# Arabidopsis thaliana At1g75680 – Endoglucanase 10

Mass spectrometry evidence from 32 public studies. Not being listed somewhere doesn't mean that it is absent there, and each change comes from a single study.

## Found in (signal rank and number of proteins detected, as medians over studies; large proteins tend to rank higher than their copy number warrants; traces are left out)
mature pollen: #1400 of 3700 (1 study)
root: #1900 of 6600 (5 studies, 1500 to 4100)
leaf epidermis (Arabidopsis thaliana with Fusarium graminearum): #1600 of 3600 (1 study)
rosette: #2100 of 4600 (2 studies, 1900 to 2300)
leaf: #1700 of 3200 (4 studies, 530 to 2000)
seedling: #2100 of 4300 (9 studies, middle half 1900 to 3000)
whole plant: #2400 of 4600 (5 studies, 1100 to 3800)
leaf epidermis: #2200 of 3700 (1 study)
shoot: #2500 of 4400 (3 studies, 1700 to 3800)

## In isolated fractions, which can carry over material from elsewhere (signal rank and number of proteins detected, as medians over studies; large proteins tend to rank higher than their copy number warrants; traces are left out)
root, plasma membrane: #300 of 4800 (1 study)
cultured cells, clathrin-coated vesicles: #260 of 3400 (1 study)
inflorescence, nuclei-enriched extract: #930 of 3200 (1 study)

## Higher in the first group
seeds of Arabidopsis thaliana accession Col-0 | imbibed (48 h) vs after-ripened seeds, monosomal fraction | 3.8× (n=3)
Arabidopsis thaliana Col-0 plants | nitrogen starvation vs control with nitrogen | 1.8× (n=4)
Arabidopsis thaliana plants | nitrogen starvation vs control with nitrogen, in atg8 nine-gene mutant | 1.5× (n=4)

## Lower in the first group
leaves of mature rosette of Arabidopsis thaliana | ciaf1-1 mutant vs wild type Col-0 | 1.3× (n=2)
leaves of 28-day-old Arabidopsis thaliana plants | pNHP1 line vs wild type | 2.5× (n=3)
leaves of 28-day-old Arabidopsis thaliana plants | pNHP2 line vs wild type | 2.8× (n=3)
seeds of Arabidopsis thaliana accession Cvi-0 | imbibed (48 h) vs after-ripened seeds, monosomal fraction | 2.7× (n=3)
seeds of Arabidopsis thaliana accession Cvi-0 vs seeds of Arabidopsis thaliana accession Col-0 | Cvi-0 vs Col-0, imbibed seeds, monosomal fraction | 6× (n=3)
seeds of Arabidopsis thaliana accession Cvi-0 vs seeds of Arabidopsis thaliana accession Col-0 | Cvi-0 vs Col-0, imbibed seeds, polysomal fraction | 13× (n=3)
whole Arabidopsis thaliana plants | var1-1 mutant vs wild type, under cold stress at 12 °C | 3.8× (n=3)